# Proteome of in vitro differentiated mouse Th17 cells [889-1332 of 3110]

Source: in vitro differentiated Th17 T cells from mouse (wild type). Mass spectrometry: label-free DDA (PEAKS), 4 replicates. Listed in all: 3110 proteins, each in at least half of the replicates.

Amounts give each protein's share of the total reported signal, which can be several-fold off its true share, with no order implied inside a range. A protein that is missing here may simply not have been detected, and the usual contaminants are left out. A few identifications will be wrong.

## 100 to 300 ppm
Abcf2
Acaa1b
Acads
Aco1
Arhgap45
Atp6v1b2
Bclaf1
Blvra
Bop1
Capn1
Capns1
Cars1
Casp6
Casp8
Cast
Ciapin1
Cops7a
Copz1
Cpne1
Cyfip1
Ddx42
Dnaja1
Dnajc8
Edc4
Eif3k
Eloc
Espn
Fam107b
Gar1
Glo1
Gmppb
Gnb1
Grap2
Gsr
Hnrnpll
Il16
Impa2
Jpt1
Lman1
Lpxn
Lsm4
Malt1
Mov10
Mri1
Myg1
Nup214
Oxsr1
Pafah1b1
Pafah1b2
Pdcd6
Pfdn2
Plin3
Ppp1ca
Psph
Ptpa
Qdpr
Rab2b
Rad23b
Rbm8a
Rps27
Rps6ka3
Rrp1b
Sbds
Selenbp1
Selenbp2
Sephs1
Snrpe
Srsf6
Ssr4
Suclg2
Tap1
Tcea1
Tes
Trnt1
Ube2d3
Utp15
Utp20
Wdr43

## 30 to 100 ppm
Aacs
Acad9
Acadvl
Acap1
Acin1
Actn1
Actr1a
Adrm1
Afg3l2
Ago2
Aip
Ap1m1
Ap2a1
Ap2m1
Arf4
Arl3
Arpp19
Ass1
Atad3a
Atl3
Atp1b3
Atp2b4
Atp5mk
Atxn2l
Bag6
Banf1
Basp1
Bcas2
Bcat2
Bin2
Brix1
Bysl
Bzw2
C1qtnf4
Casp3
Cbr1
Cbx5
Ccar1
Ccar2
Cd2
Cd200
Cd28
Cd4
Cfdp1
Chd5
Chordc1
Clic4
Clpp
Cmas
Cnn2
Cnn3
Cope
Cops2
Cops3
Cops8
Coro1b
Coro7
Cox5b
Cpsf3
Cpsf6
Crkl
Csde1
Csnk2b
Cstf2
Cth
Ctsb
Ctsd
Cul2
Cyria
D1Pas1
Dazap1
Dctn1
Ddx27
Ddx47
Dnajc2
Dnajc7
Dnm1
Dnm3
Dnpep
Dock8
Drg1
Drg2
Dync1li1
Dynlrb1
Echs1
Eci1
Eef1e1
Ehd1
Ehd4
Eif2b4
Eif5
Elob
Emd
Emg1
Ermn
Ero1b
Erp44
Evl
Faf2
FAM120A
Far1
Fdxr
Fen1
Fip1l1
Fkbp8
Fnbp1
Ftl1
Ftsj3
G6pd2
Gatad2b
Gbe1
Get3
Gfm1
Gls
Gm2a
Gmfb
Gnas
Gnl3
Gnpda1
Gnpnat1
Gsn
Gtf2f1
Gtf2f2
Gtf2i
Gtpbp4
Hacd3
Hadh
Hars2
Hibadh
Hkdc1
Hm13
Hmgcl
Hmox2
Hnrnpdl
Hnrnph2
Hnrnpul1
Huwe1
Hypk
Iars2
Idh3g
Ik
Ikzf1
Impdh1
Ipo4
Isyna1
Itgb1
Junb
Larp7
Lasp1
Lcp2
Ldhb
Letm1
Lrrfip1
Lsm2
Lsm8
Lss
Luc7l2
Lyar
Lypla1
M6pr
Macf1
Manf
Map2k1
Map4k2
Mapk1
Mcts1
Mical1
Mix23
Mlec
Mrto4
Msh2
Msh6
Mtarc2
Mtatp8
Mtdh
Mtpn
Mydgf
Naa10
Naa11
Ncapd2
Nckap1l
Ndrg2
Ndufa8
Ndufa9
Ndufb10
Ndufb4
Ndufs2
Ndufs3
Nedd8
Nherf1
Nhp2
Nifk
Nip7
Nmt1
Nol6
Nras
Nub1
Nup107
Nup133
Nup160
Nup35
Nup62
Nxf1
Oas3
Oga
Ogt
P4ha1
Pak1
Pc
Pck2
Pdcd10
Pdcd4
Pdcd5
Pde12
Pds5a
Pelp1
Pes1
Pfdn1
Pfdn5
Pgp
Pgrmc2
Plek
Pnkp
Pold1
Polr2a
Polr2b
Por
Ppil1
Ppp1cb
Ppp1cc
Ppp5c
Prdx4
Prkar1a
Prmt5
Prpf4
Prps1
Prpsap1
Prrc1
Psmb10
Psmb5
Psmg1
Psmg2
Ptpn2
Ptrh2
Pura
Purb
Rab1b
Rab5c
Ranbp3
Rbm17
Rbm28
Rbm3
Rdx
Rel
Rer1
Rexo2
Rfc2
Rfc4
Rfc5
Rhoa
Ripk3
Rnmt
Rnpep
Rnps1
Rpa3
Rprd1b
Rps27l
Rras2
Rrbp1
Rrp9
Rsu1
Rtn4
S100a13
Sacm1l
Safb
Sar1a
Sart1
Scfd1
Sec11a
Sec13
Sec22b
Sec23b
Sec61a1
Sec61b
Seh1l
Serpinb6
Skic8
Skp1
Slamf1
Slc16a3
Slc25a1
Slc25a13
Sltm
Smc3
Smu1
Snrpb2
Snrpc
Snrpf
Snrpg
Snx2
Snx5
Son
Spcs1
Spcs3
Srp54
Srp68
Srpra
Srprb
Srsf10
Srsf5
Srsf9
Stat6
Stk26
Stk4
Stmn2
Suclg1
Supt5h
Tap2
Timm44
Tiprl
Tln2
Tmed9
Tmem14c
Tnfrsf18
Tnpo1
Tomm22
Tomm70
Tpd52
Tpd52l2
Tpp1
Trmt112
Tsfm
Tsn
Tsr1
Ttll12
Txndc17
U2af1l4
U2surp
Ube2v1
Ubr4
Ubtf
Ubxn1
Uchl3
Uchl4
Ufm1
Ugdh
Uqcr10
Uqcrb
Uqcrfs1
Uso1
Usp39
Usp7
Utp14a
Vapb
Vrk1
Vta1
Vwa5a
Wasf2
Wdr3
Wdr75
Wipf1
Xpnpep1
Xrn2
Zmpste24
Znf207
Zyx